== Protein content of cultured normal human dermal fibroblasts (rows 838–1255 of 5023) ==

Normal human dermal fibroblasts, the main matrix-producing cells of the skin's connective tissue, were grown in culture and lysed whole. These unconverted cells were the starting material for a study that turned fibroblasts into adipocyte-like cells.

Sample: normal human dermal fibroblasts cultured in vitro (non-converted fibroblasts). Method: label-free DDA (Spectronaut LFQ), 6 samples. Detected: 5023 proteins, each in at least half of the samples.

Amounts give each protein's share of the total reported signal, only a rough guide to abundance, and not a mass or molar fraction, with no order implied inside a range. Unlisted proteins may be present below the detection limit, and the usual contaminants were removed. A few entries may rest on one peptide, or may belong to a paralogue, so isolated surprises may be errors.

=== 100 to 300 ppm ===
ATP-binding cassette sub-family F member 3 (ABCF3); Actin-binding LIM protein 3 (ABLIM3); 3-ketoacyl-CoA thiolase, mitochondrial (ACAA2); Cytoplasmic aconitate hydratase (ACO1); Cytosolic acyl coenzyme A thioester hydrolase (ACOT7); Acylphosphatase-2 (ACYP2); Adenylosuccinate synthetase isozyme 2 (ADSS2); Activator of 90 kDa heat shock protein ATPase homolog 1 (AHSA1); Apoptosis-inducing factor 1, mitochondrial (AIFM1); Alpha-aminoadipic semialdehyde dehydrogenase (ALDH7A1); Ankyrin repeat and IBR domain-containing protein 1 (ANKIB1); Ankyrin repeat domain-containing protein 17 (ANKRD17); Acidic leucine-rich nuclear phosphoprotein 32 family member A (ANP32A); AP-1 complex subunit gamma-1 (AP1G1); AP-2 complex subunit alpha-2 (AP2A2); AP-3 complex subunit delta-1 (AP3D1); Acylamino-acid-releasing enzyme (APEH); Amyloid beta precursor like protein 2 (APLP2); Amyloid-beta precursor protein (APP); DCC-interacting protein 13-beta (APPL2); ADP-ribosylation factor 6 (ARF6).
E3 ubiquitin-protein ligase ARIH1 (ARIH1); ADP-ribosylation factor-like protein 3 (ARL3); Armadillo repeat-containing X-linked protein 3 (ARMCX3); Actin-related protein 2/3 complex subunit 1B (ARPC1B); Activating signal cointegrator 1 complex subunit 3 (ASCC3); ATPase family AAA domain-containing protein 3A (ATAD3A); Plasma membrane calcium-transporting ATPase 4 (ATP2B4); ATP synthase F(1) complex subunit gamma, mitochondrial (ATP5F1C); ATP synthase F(1) complex subunit delta, mitochondrial (ATP5F1D); ATP synthase F(0) complex subunit f, mitochondrial (ATP5MF); ATP synthase F(0) complex subunit g, mitochondrial (ATP5MG); V-type proton ATPase subunit S1 (ATP6AP1); V-type proton ATPase subunit F (ATP6V1F); BAG family molecular chaperone regulator 2 (BAG2); BAG family molecular chaperone regulator 3 (BAG3); Branched-chain-amino-acid aminotransferase, cytosolic (BCAT1); Biliverdin reductase A (BLVRA); Bisphosphoglycerate mutase (BPGM); Protein BRICK1 (BRK1); Transcription factor BTF3 homolog 4 (BTF3L4); eIF5-mimic protein 2 (BZW1).
Complement C4-A (C4A); Calcyclin-binding protein (CACYBP); Calcium/calmodulin-dependent protein kinase type II subunit delta (CAMK2D); Histone-arginine methyltransferase CARM1 (CARM1); Coiled-coil domain-containing protein 124 (CCDC124); CD109 antigen (CD109); CD151 antigen (CD151); Leukocyte surface antigen CD47 (CD47); Protein CDV3 homolog (CDV3); Cell migration-inducing and hyaluronan-binding protein (CEMIP); MICOS complex subunit MIC19 (CHCHD3); Charged multivesicular body protein 2b (CHMP2B); CAP-Gly domain-containing linker protein 2 (CLIP2); Clathrin light chain B (CLTB); Protein canopy homolog 2 (CNPY2); Collagen alpha-2(I) chain (COL1A2); Coatomer subunit epsilon (COPE); COP9 signalosome complex subunit 2 (COPS2); COP9 signalosome complex subunit 4 (COPS4); Coatomer subunit zeta-1 (COPZ1); Copine-1 (CPNE1).
Copine-3 (CPNE3); Cellular retinoic acid-binding protein 2 (CRABP2); Cartilage associated protein (CRTAP); Quinone oxidoreductase (CRYZ); Catenin alpha-1 (CTNNA1); Catenin delta-1 (CTNND1); Cathepsin S (CTSS); Cytochrome b5 (CYB5A); Plasma membrane ascorbate-dependent reductase CYBRD1 (CYBRD1); Cytochrome c1, heme protein, mitochondrial (CYC1); Cytoglobin (CYGB); CXXC motif containing zinc binding protein (CZIB); Disabled homolog 2 (DAB2); Dolichyl-diphosphooligosaccharide--protein glycosyltransferase subunit DAD1 (DAD1); Small ribosomal subunit protein mS29 (DAP3); Drebrin-like protein (DBNL); Lipoamide acyltransferase component of branched-chain alpha-keto acid dehydrogenase complex, mitochondrial (DBT); Dolichyl-diphosphooligosaccharide--protein glycosyltransferase 48 kDa subunit (DDOST); Spliceosome RNA helicase DDX39B (DDX39B); Probable ATP-dependent RNA helicase DDX5 (DDX5); 2,4-dienoyl-CoA reductase [(3E)-enoyl-CoA-producing], mitochondrial (DECR1).
Delta(24)-sterol reductase (DHCR24); Dehydrogenase/reductase SDR family member 7 (DHRS7); ATP-dependent RNA helicase DHX15 (DHX15); ATP-dependent RNA helicase A (DHX9); Dihydrolipoyllysine-residue acetyltransferase component of pyruvate dehydrogenase complex, mitochondrial (DLAT); DnaJ homolog subfamily B member 2 (DNAJB2); Developmentally-regulated GTP-binding protein 1 (DRG1); Cytoplasmic dynein 1 light intermediate chain 1 (DYNC1LI1); Endothelin-converting enzyme 1 (ECE1); Delta(3,5)-Delta(2,4)-dienoyl-CoA isomerase, mitochondrial (ECH1); Enoyl-CoA hydratase, mitochondrial (ECHS1); Eukaryotic translation initiation factor 1 (EIF1); Eukaryotic translation initiation factor 2 subunit 1 (EIF2S1); Eukaryotic translation initiation factor 2 subunit 3 (EIF2S3); Eukaryotic translation initiation factor 3 subunit B (EIF3B); Eukaryotic translation initiation factor 3 subunit C (EIF3C); Eukaryotic translation initiation factor 3 subunit E (EIF3E); Eukaryotic translation initiation factor 3 subunit F (EIF3F); Eukaryotic translation initiation factor 3 subunit G (EIF3G); Eukaryotic translation initiation factor 3 subunit H (EIF3H); Eukaryotic initiation factor 4A-II (EIF4A2).
Eukaryotic translation initiation factor 4E (EIF4E); Eukaryotic translation initiation factor 4E-binding protein 1 (EIF4EBP1); Eukaryotic translation initiation factor 4 gamma 1 (EIF4G1); Eukaryotic translation initiation factor 4 gamma 2 (EIF4G2); Eukaryotic translation initiation factor 4 gamma 3 (EIF4G3); Eukaryotic translation initiation factor 5B (EIF5B); ER membrane protein complex subunit 2 (EMC2); Emerin (EMD); Erythrocyte membrane protein band 4.1 like 2 (EPB41L2); Ergosterol biosynthetic protein 28 homolog (ERG28); Enhancer of rudimentary homolog (ERH); ERI1 exoribonuclease 3 (ERI3); Erlin-2 (ERLIN2); Endoplasmic reticulum resident protein 44 (ERP44); Tissue factor (F3); Fatty acid-binding protein 5 (FABP5); Protein FAM3C (FAM3C); FERM, ARHGEF and pleckstrin domain-containing protein 1 (FARP1); Phenylalanine--tRNA ligase beta subunit (FARSB); Fibrillin-1 (FBN1); F-BAR and double SH3 domains protein 1 (FCHSD1).
Fermitin family homolog 2 (FERMT2); Four and a half LIM domains protein 2 (FHL2); Peptidyl-prolyl cis-trans isomerase FKBP14 (FKBP14); FERM domain-containing protein 6 (FRMD6); Ras GTPase-activating protein-binding protein 2 (G3BP2); Lysosomal alpha-glucosidase (GAA); Polypeptide N-acetylgalactosaminyltransferase 5 (GALNT5); Trifunctional purine biosynthetic protein adenosine-3 (GART); Glutamine amidotransferase-like class 1 domain-containing protein 3, mitochondrial (GATD3); Glutamate--cysteine ligase regulatory subunit (GCLM); Rab GDP dissociation inhibitor alpha (GDI1); ATPase GET3 (GET3); Gamma-glutamyl hydrolase (GGH); Gap junction alpha-1 protein (GJA1); Golgi apparatus protein 1 (GLG1); Golgi-associated plant pathogenesis-related protein 1 (GLIPR2); Glyoxalase domain-containing protein 4 (GLOD4); Glutaredoxin-3 (GLRX3); Glia maturation factor beta (GMFB); Mannose-1-phosphate guanylyltransferase regulatory subunit alpha (GMPPA); Guanine nucleotide-binding protein G(i) subunit alpha-1 (GNAI1).
Guanine nucleotide-binding protein G(i) subunit alpha-3 (GNAI3); Guanine nucleotide-binding protein-like 1 (GNL1); Golgi-associated PDZ and coiled-coil motif-containing protein (GOPC); Golgi reassembly-stacking protein 2 (GORASP2); Golgi SNAP receptor complex member 2 (GOSR2); Aspartate aminotransferase, cytoplasmic (GOT1); Aspartate aminotransferase, mitochondrial (GOT2); Phospholipid hydroperoxide glutathione peroxidase GPX4 (GPX4); Probable glutathione peroxidase 8 (GPX8); Glutathione reductase, mitochondrial (GSR); Glutathione synthetase (GSS); Glutathione S-transferase theta-1 (GSTT1); Histone H1.0 (H1-0); Hydroxyacyl-coenzyme A dehydrogenase, mitochondrial (HADH); Histidine--tRNA ligase, cytoplasmic (HARS1); Hepatoma-derived growth factor-related protein 2 (HDGFL2); Heme-binding protein 1 (HEBP1); Beta-hexosaminidase subunit alpha (HEXA); 3-hydroxyisobutyryl-CoA hydrolase, mitochondrial (HIBCH); HLA class I histocompatibility antigen, C alpha chain (HLA-C); High mobility group protein B2 (HMGB2).
Heterogeneous nuclear ribonucleoprotein A3 (HNRNPA3); Heterogeneous nuclear ribonucleoprotein A/B (HNRNPAB); Heterogeneous nuclear ribonucleoprotein H3 (HNRNPH3); Heterogeneous nuclear ribonucleoprotein L (HNRNPL); Heterogeneous nuclear ribonucleoprotein U-like protein 2 (HNRNPUL2); 3-hydroxyacyl-CoA dehydrogenase type-2 (HSD17B10); Peroxisomal multifunctional enzyme type 2 (HSD17B4); Heat shock-related 70 kDa protein 2 (HSPA2); Heat shock protein 105 kDa (HSPH1); E3 ubiquitin-protein ligase HUWE1 (HUWE1); Isoleucine--tRNA ligase, mitochondrial (IARS2); Insulin-degrading enzyme (IDE); Isocitrate dehydrogenase [NAD] subunit alpha, mitochondrial (IDH3A); Gamma-interferon-inducible protein 16 (IFI16); Interferon-induced protein with tetratricopeptide repeats 5 (IFIT5); Scaffold protein ILK (ILK); Inosine-5'-monophosphate dehydrogenase (IMPDH); Iron-responsive element-binding protein 2 (IREB2); Isovaleryl-CoA dehydrogenase, mitochondrial (IVD); KN motif and ankyrin repeat domain-containing protein 2 (KANK2); BTB/POZ domain-containing protein KCTD12 (KCTD12).
KH domain-containing, RNA-binding, signal transduction-associated protein 1 (KHDRBS1); Far upstream element-binding protein 2 (KHSRP); Kinesin light chain 1 (KLC1); Importin subunit alpha-4 (KPNA3); Importin subunit alpha-7 (KPNA6); Ragulator complex protein LAMTOR5 (LAMTOR5); Lamin-B1 (LMNB1); Protein-lysine 6-oxidase (LOX); Lipoma-preferred partner (LPP); Leucine-rich repeat-containing protein 57 (LRRC57); U6 snRNA-associated Sm-like protein LSm6 (LSM6); Leukotriene A-4 hydrolase (LTA4H); Putative RNA-binding protein Luc7-like 2 (LUC7L2); Melanoma-associated antigen D2 (MAGED2); Mannosyl-oligosaccharide 1,2-alpha-mannosidase IA (MAN1A1); Lysosomal alpha-mannosidase (MAN2B1); Microtubule-associated protein 1S (MAP1S); Mitogen-activated protein kinase 14 (MAPK14); Microtubule-associated protein RP/EB family member 2 (MAPRE2); Microtubule-associated protein RP/EB family member 3 (MAPRE3); S-adenosylmethionine synthase isoform type-2 (MAT2A).
Matrin 3 (MATR3); Malignant T-cell-amplified sequence 1 (MCTS1); Enoyl-[acyl-carrier-protein] reductase, mitochondrial (MECR); Glutathione S-transferase 3, mitochondrial (MGST3); Transport and Golgi organization protein 1 homolog (MIA3); Multiple inositol polyphosphate phosphatase 1 (MINPP1); 72 kDa type IV collagenase (MMP2); DBH-like monooxygenase protein 1 (MOXD1); Large ribosomal subunit protein mL38 (MRPL38); Large ribosomal subunit protein bL9m (MRPL9); Small ribosomal subunit protein uS2m (MRPS2); Matrix-remodeling-associated protein 7 (MXRA7); Myosin light chain kinase, smooth muscle (MYLK); Unconventional myosin-Id (MYO1D); Unconventional myosin-Ie (MYO1E); N-acetylneuraminate-9-phosphate synthase (NANS); Nuclear receptor coactivator 7 (NCOA7); Nicastrin (NCSTN); Protein NDRG1 (NDRG1); NADH-ubiquinone oxidoreductase 75 kDa subunit, mitochondrial (NDUFS1); NADH dehydrogenase [ubiquinone] iron-sulfur protein 3, mitochondrial (NDUFS3).
Neurofilament medium polypeptide (NEFM); Protein NipSnap homolog 3A (NIPSNAP3A); NAD(P) transhydrogenase, mitochondrial (NNT); NPC intracellular cholesterol transporter 2 (NPC2); Neuropilin-1 (NRP1); Sterol-4-alpha-carboxylate 3-dehydrogenase, decarboxylating (NSDHL); Nuclear pore complex protein Nup93 (NUP93); Obg-like ATPase 1 (OLA1); Oxysterol-binding protein 1 (OSBP); Oxysterol-binding protein-related protein 1 (OSBPL1A); Osteoclast-stimulating factor 1 (OSTF1); Succinyl-CoA:3-ketoacid coenzyme A transferase 1, mitochondrial (OXCT1); Prolyl 3-hydroxylase 1 (P3H1); Proliferation-associated protein 2G4 (PA2G4); Polyadenylate-binding protein 4 (PABPC4); Protein kinase C and casein kinase substrate in neurons protein 2 (PACSIN2); Platelet-activating factor acetylhydrolase IB subunit beta (PAFAH1B1); Platelet-activating factor acetylhydrolase IB subunit alpha2 (PAFAH1B2); Serine/threonine-protein kinase PAK 2 (PAK2); Palladin (PALLD); Peptidyl-glycine alpha-amidating monooxygenase (PAM).
Poly(A)-specific ribonuclease PARN (PARN); Alpha-parvin (PARVA); Proliferating cell nuclear antigen (PCNA); 28 kDa heat- and acid-stable phosphoprotein (PDAP1); Programmed cell death protein 6 (PDCD6); Platelet-derived growth factor receptor beta (PDGFRB); Pyruvate dehydrogenase E1 component subunit beta, mitochondrial (PDHB); PDZ and LIM domain protein 4 (PDLIM4); PDZ and LIM domain protein 5 (PDLIM5); Xaa-Pro dipeptidase (PEPD); Prefoldin subunit 2 (PFDN2); Prefoldin subunit 5 (PFDN5); Prefoldin subunit 6 (PFDN6); ATP-dependent 6-phosphofructokinase, liver type (PFKL); Profilin-2 (PFN2); Phosphoglucomutase-1 (PGM1); Phosphoacetylglucosamine mutase (PGM3); D-3-phosphoglycerate dehydrogenase (PHGDH); Phosphatidylinositol 4-kinase type 2-alpha (PI4K2A); Phosphatidylinositol 3-kinase catalytic subunit type 3 (PIK3C3); Peptidyl-prolyl cis-trans isomerase NIMA-interacting 1 (PIN1).
Phosphatidylinositol transfer protein beta isoform (PITPNB); Presequence protease, mitochondrial (PITRM1); Procollagen-lysine,2-oxoglutarate 5-dioxygenase 2 (PLOD2); Multifunctional procollagen lysine hydroxylase and glycosyltransferase LH3 (PLOD3); Pyridoxal phosphate homeostasis protein (PLPBP); Plexin-A1 (PLXNA1); Plexin-B2 (PLXNB2); Serum paraoxonase/arylesterase 2 (PON2); Serine/threonine-protein phosphatase 2A catalytic subunit alpha isoform (PPP2CA); Serine/threonine-protein phosphatase 2A 56 kDa regulatory subunit epsilon isoform (PPP2R5E); Calcineurin subunit B type 1 (PPP3R1); Lysosomal Pro-X carboxypeptidase (PRCP); cAMP-dependent protein kinase type II-alpha regulatory subunit (PRKAR2A); Protein kinase C alpha type (PRKCA); DNA-dependent protein kinase catalytic subunit (PRKDC); Protein arginine N-methyltransferase 1 (PRMT1); Phosphoserine aminotransferase (PSAT1); Proteasome subunit beta type-2 (PSMB2); Proteasome subunit beta type-7 (PSMB7); 26S proteasome regulatory subunit 4 (PSMC1); 26S proteasome regulatory subunit 6B (PSMC4).
26S proteasome non-ATPase regulatory subunit 14 (PSMD14); 26S proteasome non-ATPase regulatory subunit 3 (PSMD3); 26S proteasome non-ATPase regulatory subunit 6 (PSMD6); 26S proteasome non-ATPase regulatory subunit 7 (PSMD7); 26S proteasome non-ATPase regulatory subunit 8 (PSMD8); Prostacyclin synthase (PTGIS); Prostaglandin reductase 1 (PTGR1); Parathymosin (PTMS); Transcriptional activator protein Pur-alpha (PURA); Nicotinate-nucleotide pyrophosphorylase [carboxylating] (QPRT); Ras-related protein Rab-13 (RAB13); Ras-related protein Rab-3B (RAB3B); Ras-related protein Rab-6A (RAB6A); Ras-related protein Rab-9A (RAB9A); Rab5 GDP/GTP exchange factor (RABGEF1); Guanine nucleotide exchange factor MSS4 (RABIF); Ankycorbin (RAI14); Ras-related protein Ral-B (RALB); RNA-binding protein Raly (RALY); Histone-binding protein RBBP7 (RBBP7); RELA protein (RELA).
Rho-related GTP-binding protein RhoG (RHOG); Ring finger protein 213 (RNF213); RNA-binding protein RO60 (RO60); Large ribosomal subunit protein uL16 (RPL10); Large ribosomal subunit protein eL20 (RPL18A); Large ribosomal subunit protein eL28 (RPL28); Large ribosomal subunit protein eL33 (RPL35A); Large ribosomal subunit protein eL38 (RPL38); Small ribosomal subunit protein uS19 (RPS15); Small ribosomal subunit protein eS17 (RPS17); Small ribosomal subunit protein uS12 (RPS23); Small ribosomal subunit protein eS24 (RPS24); Small ribosomal subunit protein eS26 (RPS26); Ras-related protein R-Ras2 (RRAS2); RNA transcription, translation and transport factor protein (RTRAF); RuvB-like 2 (RUVBL2); Protein S100-A3 (S100A3); SUMO-activating enzyme subunit 1 (SAE1); Sec1 family domain-containing protein 1 (SCFD1); 45 kDa calcium-binding protein (SDF4); Protein transport protein Sec61 subunit alpha isoform 1 (SEC61A1).
Protein transport protein Sec61 subunit beta (SEC61B); Translocation protein SEC63 homolog (SEC63); SERPINE1 mRNA-binding protein 1 (SERBP1); Leukocyte elastase inhibitor (SERPINB1); Splicing factor 3A subunit 3 (SF3A3); Splicing factor, proline- and glutamine-rich (SFPQ); Sideroflexin-3 (SFXN3); Delta-sarcoglycan (SGCD); Serine hydroxymethyltransferase, mitochondrial (SHMT2); ADP/ATP translocase 2 (SLC25A5); Solute carrier family 38 member 10 (SLC38A10); Amino acid transporter heavy chain SLC3A2 (SLC3A2); Nonsense-mediated mRNA decay factor SMG8 (SMG8); Spermine synthase (SMS); Small nuclear ribonucleoprotein Sm D2 (SNRPD2); Sorting nexin-1 (SNX1); Sorting nexin-12 (SNX12); Sequestosome-1 (SQSTM1); Spermidine synthase (SRM); Serine/arginine-rich splicing factor 1 (SRSF1); Serine/arginine-rich splicing factor 2 (SRSF2).
Serine/arginine-rich splicing factor 3 (SRSF3); Serine/arginine-rich splicing factor 6 (SRSF6); Lupus La protein (SSB); Signal transducer and activator of transcription 2 (STAT2); Double-stranded RNA-binding protein Staufen homolog 1 (STAU1); Starch-binding domain-containing protein 1 (STBD1); Metalloreductase STEAP3 (STEAP3); Serine/threonine-protein kinase 11-interacting protein (STK11IP); Stomatin-like protein 2, mitochondrial (STOML2); Syntaxin-12 (STX12); Syntaxin-7 (STX7); Activated RNA polymerase II transcriptional coactivator p15 (SUB1); Succinate--CoA ligase [ADP/GDP-forming] subunit alpha, mitochondrial (SUCLG1); Small ubiquitin-related modifier 3 (SUMO3); SUN domain-containing protein 1 (SUN1); Switch-associated protein 70 (SWAP70); Synaptopodin-2 (SYNPO2); Synaptophysin-like protein 1 (SYPL1); Threonine--tRNA ligase 1, cytoplasmic (TARS1); Tubulin-specific chaperone A (TBCA); Tubulin-folding cofactor B (TBCB).
Protein TFG (TFG); TIR domain-containing adapter molecule 2 (TICAM2); Mitochondrial import inner membrane translocase subunit Tim21 (TIMM21); Mitochondrial import inner membrane translocase subunit TIM44 (TIMM44); Transmembrane emp24 domain-containing protein 2 (TMED2); Transmembrane emp24 domain-containing protein 4 (TMED4); Transmembrane emp24 domain-containing protein 5 (TMED5); Voltage-gated monoatomic cation channel TMEM109 (TMEM109); Mechanosensitive cation channel TMEM63A (TMEM63A); Thioredoxin-related transmembrane protein 1 (TMX1); Toll-interacting protein (TOLLIP); Target of Myb1 membrane trafficking protein (TOM1); TOM1-like protein 2 (TOM1L2); DNA topoisomerase 2-beta (TOP2B); Torsin-1A-interacting protein 1 (TOR1AIP1); Tripeptidyl-peptidase 1 (TPP1); Tripeptidyl-peptidase 2 (TPP2); Tumor susceptibility gene 101 protein (TSG101); Translin (TSN); Tetraspanin-3 (TSPAN3); Thiosulfate sulfurtransferase (TST).
Thioredoxin domain-containing protein 12 (TXNDC12); Thioredoxin-like protein 1 (TXNL1); Splicing factor U2AF 65 kDa subunit (U2AF2); UDP-N-acetylhexosamine pyrophosphorylase-like protein 1 (UAP1L1); Ubiquitin-conjugating enzyme E2 D1 (UBE2D1); Ubiquitin-conjugating enzyme E2 K (UBE2K); Ubiquilin-1 (UBQLN1); Cytochrome b-c1 complex subunit 2, mitochondrial (UQCRC2); General vesicular transport factor p115 (USO1); Ubiquitin carboxyl-terminal hydrolase 5 (USP5); Utrophin (UTRN); Vesicle-associated membrane protein-associated protein B/C (VAPB); Valine--tRNA ligase (VARS1); Vacuolar protein sorting-associated protein 29 (VPS29); Vacuolar protein sorting-associated protein 37A (VPS37A); Vacuolar protein sorting-associated protein 4A (VPS4A); Exportin-1 (XPO1); Synaptobrevin homolog YKT6 (YKT6); YLP motif-containing protein 1 (YLPM1).